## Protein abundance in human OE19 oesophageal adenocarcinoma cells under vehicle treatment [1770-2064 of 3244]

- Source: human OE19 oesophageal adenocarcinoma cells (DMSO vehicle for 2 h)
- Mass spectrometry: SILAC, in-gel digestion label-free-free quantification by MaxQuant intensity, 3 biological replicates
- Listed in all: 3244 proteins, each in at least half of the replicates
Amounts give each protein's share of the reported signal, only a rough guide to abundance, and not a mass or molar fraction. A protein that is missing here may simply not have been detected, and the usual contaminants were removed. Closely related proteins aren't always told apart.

1770. FAM98B [Q52LJ0] [20 ppm]
1771. RBM8A [Q9Y5S9] [20 ppm]
1772. ITPA [Q9BY32] [20 ppm]
1773. ABCF1 [Q8NE71] [20 ppm]
1774. SEC61B [P60468] [20 ppm]
1775. ACAA2 [P42765] [20 ppm]
1776. CDC42EP4 [Q9H3Q1] [20 ppm]
1777. LNPK [Q9C0E8] [20 ppm]
1778. CELF1 [Q92879] [20 ppm]
1779. RPA2 [P15927] [20 ppm]
1780. GPRC5A [Q8NFJ5] [20 ppm]
1781. ACOT13 [Q9NPJ3] [20 ppm]
1782. TMEM97 [Q5BJF2] [20 ppm]
1783. BCL2L1 [Q07817] [20 ppm]
1784. GOSR2 [O14653] [20 ppm]
1785. EPB41L2 [O43491] [20 ppm]
1786. APP [P05067] [20 ppm]
1787. RANBP3 [Q9H6Z4] [20 ppm]
1788. THYN1 [Q9P016] [20 ppm]
1789. SRRT [Q9BXP5] [20 ppm]
1790. STX7 [O15400] [20 ppm]
1791. PSMG2 [Q969U7] [20 ppm]
1792. COPA [P53621] [20 ppm]
1793. PRPF3 [O43395] [20 ppm]
1794. TP53I3 [Q53FA7] [20 ppm]
1795. CRK [P46108] [20 ppm]
1796. PRKAA1 [Q13131] [20 ppm]
1797. RAD23A [P54725] [20 ppm]
1798. PYM1 [Q9BRP8] [20 ppm]
1799. GRK2 [P25098] [20 ppm]
1800. TSNAX [Q99598] [19 ppm]
1801. HPDL [Q96IR7] [19 ppm]
1802. AIFM2 [Q9BRQ8] [19 ppm]
1803. IBA57 [Q5T440] [19 ppm]
1804. SNX27 [Q96L92] [19 ppm]
1805. NDUFB4 [O95168] [19 ppm]
1806. MRPS5 [P82675] [19 ppm]
1807. CHMP3 [Q9Y3E7] [19 ppm]
1808. AUP1 [Q9Y679] [19 ppm]
1809. BCKDHA [P12694] [19 ppm]
1810. HS2ST1 [Q7LGA3] [19 ppm]
1811. NXN [Q6DKJ4] [19 ppm]
1812. NDRG1 [Q92597] [19 ppm]
1813. SELENOI [Q9C0D9] [19 ppm]
1814. AP1M1 [Q9BXS5] [19 ppm]
1815. GSK3A [P49840] [19 ppm]
1816. CUL3 [Q13618] [19 ppm]
1817. ILVBL [A1L0T0] [19 ppm]
1818. PTER [Q96BW5] [19 ppm]
1819. UBQLN4 [Q9NRR5] [19 ppm]
1820. SEPHS1 [P49903] [19 ppm]
1821. PRRC1 [Q96M27] [19 ppm]
1822. GTPBP4 [Q9BZE4] [19 ppm]
1823. NDUFAF4 [Q9P032] [19 ppm]
1824. WDR77 [Q9BQA1] [19 ppm]
1825. MRPS26 [Q9BYN8] [19 ppm]
1826. GALNT7 [Q86SF2] [19 ppm]
1827. KPNA4 [O00629] [19 ppm]
1828. RAB35 [Q15286] [19 ppm]
1829. STX8 [Q9UNK0] [19 ppm]
1830. PKP2 [Q99959] [19 ppm]
1831. LSM6 [P62312] [19 ppm]
1832. UBE2H [P62256] [18 ppm]
1833. FAM91A1 [Q658Y4] [18 ppm]
1834. STX18 [Q9P2W9] [18 ppm]
1835. CUL1 [Q13616] [18 ppm]
1836. DNAJB12 [Q9NXW2] [18 ppm]
1837. MGLL [Q99685] [18 ppm]
1838. EIF1AX/EIF1AY [P47813] [18 ppm]
1839. MRPL17 [Q9NRX2] [18 ppm]
1840. SCEL [O95171] [18 ppm]
1841. CTNNB1 [P35222] [18 ppm]
1842. SDR16C5 [Q8N3Y7] [18 ppm]
1843. SCO1 [O75880] [18 ppm]
1844. COA3 [Q9Y2R0] [18 ppm]
1845. CD63 [P08962] [18 ppm]
1846. MPDU1 [O75352] [18 ppm]
1847. NOP56 [O00567] [18 ppm]
1848. FHL2 [Q14192] [18 ppm]
1849. SRSF9 [Q13242] [18 ppm]
1850. PIGT [Q969N2] [18 ppm]
1851. OTUD6B [Q8N6M0] [18 ppm]
1852. LSG1 [Q9H089] [18 ppm]
1853. HSPA14 [Q0VDF9] [18 ppm]
1854. GGPS1 [O95749] [18 ppm]
1855. NIPSNAP2 [O75323] [18 ppm]
1856. ERGIC3 [Q9Y282] [18 ppm]
1857. NIT1 [Q86X76] [18 ppm]
1858. MAPRE2 [Q15555] [18 ppm]
1859. DHRS3 [O75911] [18 ppm]
1860. PTPN6 [P29350] [18 ppm]
1861. PTPN2 [P17706] [18 ppm]
1862. SNU13 [P55769] [18 ppm]
1863. MRPL49 [Q13405] [18 ppm]
1864. HPGD [P15428] [18 ppm]
1865. HMGA1 [P17096] [18 ppm]
1866. SF3B6 [Q9Y3B4] [18 ppm]
1867. PCID2 [Q5JVF3] [18 ppm]
1868. EPS8L3 [Q8TE67] [18 ppm]
1869. PPIH [O43447] [18 ppm]
1870. MRPL3 [P09001] [18 ppm]
1871. NEK7 [Q8TDX7] [18 ppm]
1872. COX5B [P10606] [18 ppm]
1873. LPCAT2 [Q7L5N7] [18 ppm]
1874. MAD2L1 [Q13257] [18 ppm]
1875. MRPL45 [Q9BRJ2] [18 ppm]
1876. DHCR24 [Q15392] [18 ppm]
1877. TMEM63A [O94886] [18 ppm]
1878. RDH11 [Q8TC12] [18 ppm]
1879. MBNL1 [Q9NR56] [18 ppm]
1880. HEBP2 [Q9Y5Z4] [18 ppm]
1881. PITHD1 [Q9GZP4] [18 ppm]
1882. AZGP1 [P25311] [18 ppm]
1883. PFDN4 [Q9NQP4] [18 ppm]
1884. RAB21 [Q9UL25] [18 ppm]
1885. PYCARD [Q9ULZ3] [18 ppm]
1886. ADD1 [P35611] [17 ppm]
1887. FBXO22 [Q8NEZ5] [17 ppm]
1888. TTC1 [Q99614] [17 ppm]
1889. SARG [Q9BW04] [17 ppm]
1890. NUP62 [P37198] [17 ppm]
1891. TACO1 [Q9BSH4] [17 ppm]
1892. MRPS18A [Q9NVS2] [17 ppm]
1893. CUL2 [Q13617] [17 ppm]
1894. HSD17B2 [P37059] [17 ppm]
1895. MRRF [Q96E11] [17 ppm]
1896. DNAJC7 [Q99615] [17 ppm]
1897. GTPBP1 [O00178] [17 ppm]
1898. RAB5B [P61020] [17 ppm]
1899. LARP4B [Q92615] [17 ppm]
1900. ABCG2 [Q9UNQ0] [17 ppm]
1901. SSH3 [Q8TE77] [17 ppm]
1902. ORMDL1/ORMDL3 [Q9P0S3] [17 ppm]
1903. HOOK1 [Q9UJC3] [17 ppm]
1904. HAX1 [O00165] [17 ppm]
1905. RAP1GAP [P47736] [17 ppm]
1906. MTHFS [P49914] [17 ppm]
1907. PSAP [P07602] [17 ppm]
1908. RER1 [O15258] [17 ppm]
1909. MIPEP [Q99797] [17 ppm]
1910. CORO2A [Q92828] [17 ppm]
1911. GNAS [P63092] [17 ppm]
1912. ZYX [Q15942] [17 ppm]
1913. FTH1 [P02794] [17 ppm]
1914. MSI2 [Q96DH6] [17 ppm]
1915. RBX1 [P62877] [17 ppm]
1916. CDK11B [P21127] [17 ppm]
1917. LAMTOR3 [Q9UHA4] [17 ppm]
1918. CDC73 [Q6P1J9] [17 ppm]
1919. ATP13A1 [Q9HD20] [17 ppm]
1920. ADPRS [Q9NX46] [17 ppm]
1921. NCSTN [Q92542] [17 ppm]
1922. STAMBP [O95630] [17 ppm]
1923. SMARCB1 [Q12824] [16 ppm]
1924. DDX21 [Q9NR30] [16 ppm]
1925. COX20 [Q5RI15] [16 ppm]
1926. EPB41 [P11171] [16 ppm]
1927. CYB5R1 [Q9UHQ9] [16 ppm]
1928. PPIL1 [Q9Y3C6] [16 ppm]
1929. DIS3 [Q9Y2L1] [16 ppm]
1930. RFC3 [P40938] [16 ppm]
1931. WDR5 [P61964] [16 ppm]
1932. ALAD [P13716] [16 ppm]
1933. MCCC2 [Q9HCC0] [16 ppm]
1934. LLGL2 [Q6P1M3] [16 ppm]
1935. ATP5ME [P56385] [16 ppm]
1936. VKORC1L1 [Q8N0U8] [16 ppm]
1937. TKFC [Q3LXA3] [16 ppm]
1938. ARL3 [P36405] [16 ppm]
1939. UGT8 [Q16880] [16 ppm]
1940. SLC25A15 [Q9Y619] [16 ppm]
1941. BAIAP2L1 [Q9UHR4] [16 ppm]
1942. DERA [Q9Y315] [16 ppm]
1943. CAST [P20810] [16 ppm]
1944. NAXD [Q8IW45] [16 ppm]
1945. FTL [P02792] [16 ppm]
1946. TOM1L1 [O75674] [16 ppm]
1947. TMED5 [Q9Y3A6] [16 ppm]
1948. PACSIN3 [Q9UKS6] [16 ppm]
1949. GTF2F1 [P35269] [16 ppm]
1950. WDR18 [Q9BV38] [16 ppm]
1951. CPPED1 [Q9BRF8] [16 ppm]
1952. POLR2H [P52434] [16 ppm]
1953. GBA1 [P04062] [16 ppm]
1954. WASF2 [Q9Y6W5] [16 ppm]
1955. TRABD [Q9H4I3] [16 ppm]
1956. AHR [P35869] [16 ppm]
1957. DCK [P27707] [16 ppm]
1958. ADD3 [Q9UEY8] [16 ppm]
1959. POLE3 [Q9NRF9] [16 ppm]
1960. B2M [P61769] [15 ppm]
1961. GSTT1 [P30711] [15 ppm]
1962. PVR [P15151] [15 ppm]
1963. DCTPP1 [Q9H773] [15 ppm]
1964. YIPF4 [Q9BSR8] [15 ppm]
1965. SNX4 [O95219] [15 ppm]
1966. MRPL28 [Q13084] [15 ppm]
1967. ATL2 [Q8NHH9] [15 ppm]
1968. TOR2A [Q5JU69] [15 ppm]
1969. MIA2 [Q96PC5] [15 ppm]
1970. PIP4K2C [Q8TBX8] [15 ppm]
1971. LZIC [Q8WZA0] [15 ppm]
1972. TSFM [P43897] [15 ppm]
1973. ME2 [P23368] [15 ppm]
1974. COL5A1 [P20908] [15 ppm]
1975. PRKCQ [Q04759] [15 ppm]
1976. L1RE1 [Q9UN81] [15 ppm]
1977. PPP2R1B [P30154] [15 ppm]
1978. ARHGAP27 [Q6ZUM4] [15 ppm]
1979. NAGLU [P54802] [15 ppm]
1980. CIAPIN1 [Q6FI81] [15 ppm]
1981. LSM14B [Q9BX40] [15 ppm]
1982. DNAJC2 [Q99543] [15 ppm]
1983. NDUFC2/NDUFC2-KCTD14 [O95298] [15 ppm]
1984. SMU1 [Q2TAY7] [15 ppm]
1985. REEP6 [Q96HR9] [15 ppm]
1986. S100A13 [Q99584] [15 ppm]
1987. BPHL [Q86WA6] [15 ppm]
1988. NFS1 [Q9Y697] [15 ppm]
1989. VPS16 [Q9H269] [15 ppm]
1990. RFC2 [P35250] [15 ppm]
1991. PDLIM2 [Q96JY6] [15 ppm]
1992. LCLAT1 [Q6UWP7] [15 ppm]
1993. MARCKSL1 [P49006] [15 ppm]
1994. GNS [P15586] [15 ppm]
1995. MRPL18 [Q9H0U6] [15 ppm]
1996. UBTF [P17480] [15 ppm]
1997. TUBGCP3 [Q96CW5] [15 ppm]
1998. CHMP2B [Q9UQN3] [15 ppm]
1999. ALDH4A1 [P30038] [15 ppm]
2000. RB1 [P06400] [15 ppm]
2001. TCAF1 [Q9Y4C2] [15 ppm]
2002. SNRNP40 [Q96DI7] [15 ppm]
2003. NDUFS8 [O00217] [15 ppm]
2004. ADH5 [P11766] [15 ppm]
2005. ILKAP [Q9H0C8] [15 ppm]
2006. EMC4 [Q5J8M3] [15 ppm]
2007. GID8 [Q9NWU2] [15 ppm]
2008. TRADD [Q15628] [15 ppm]
2009. VTI1B [Q9UEU0] [15 ppm]
2010. SHPK [Q9UHJ6] [15 ppm]
2011. MRPL48 [Q96GC5] [14 ppm]
2012. KIDINS220 [Q9ULH0] [14 ppm]
2013. EPHA2 [P29317] [14 ppm]
2014. CAND1 [Q86VP6] [14 ppm]
2015. ABRACL [Q9P1F3] [14 ppm]
2016. QSOX2 [Q6ZRP7] [14 ppm]
2017. EI24 [O14681] [14 ppm]
2018. DYNC1LI1 [Q9Y6G9] [14 ppm]
2019. CCDC90B [Q9GZT6] [14 ppm]
2020. ISOC1 [Q96CN7] [14 ppm]
2021. NT5C3A [Q9H0P0] [14 ppm]
2022. BAZ1A [Q9NRL2] [14 ppm]
2023. MAGED2 [Q9UNF1] [14 ppm]
2024. GOLPH3L [Q9H4A5] [14 ppm]
2025. ABLIM1 [O14639] [14 ppm]
2026. FNTA [P49354] [14 ppm]
2027. NAA20 [P61599] [14 ppm]
2028. BABAM2 [Q9NXR7] [14 ppm]
2029. DSG2 [Q14126] [14 ppm]
2030. PAPOLA/PAPOLB [P51003] [14 ppm]
2031. DPYSL5 [Q9BPU6] [14 ppm]
2032. LGMN [Q99538] [14 ppm]
2033. DHX9 [Q08211] [14 ppm]
2034. CYB5A [P00167] [14 ppm]
2035. DDRGK1 [Q96HY6] [14 ppm]
2036. NDUFB5 [O43674] [14 ppm]
2037. TNS4 [Q8IZW8] [14 ppm]
2038. DHODH [Q02127] [14 ppm]
2039. PLTP [P55058] [14 ppm]
2040. CLPP [Q16740] [14 ppm]
2041. OAT [P04181] [14 ppm]
2042. BCAS2 [O75934] [14 ppm]
2043. CHAF1B [Q13112] [14 ppm]
2044. C8orf82 [Q6P1X6] [14 ppm]
2045. TPP1 [O14773] [14 ppm]
2046. BCL2L13 [Q9BXK5] [14 ppm]
2047. EIF4G1 [Q04637] [14 ppm]
2048. OAS3 [Q9Y6K5] [14 ppm]
2049. NDUFA9 [Q16795] [14 ppm]
2050. CHLSN [Q9BRJ6] [14 ppm]
2051. EXOC2 [Q96KP1] [14 ppm]
2052. NOP58 [Q9Y2X3] [14 ppm]
2053. DCTN3 [O75935] [14 ppm]
2054. ZBTB8OS [Q8IWT0] [14 ppm]
2055. ANKRD22 [Q5VYY1] [14 ppm]
2056. LSM1 [O15116] [14 ppm]
2057. FAF1 [Q9UNN5] [14 ppm]
2058. MRPL2 [Q5T653] [14 ppm]
2059. CTNNBL1 [Q8WYA6] [14 ppm]
2060. PTDSS1 [P48651] [14 ppm]
2061. PLCD3 [Q8N3E9] [14 ppm]
2062. NHLRC2 [Q8NBF2] [14 ppm]
2063. ISYNA1 [Q9NPH2] [14 ppm]
2064. TM9SF1 [O15321] [14 ppm]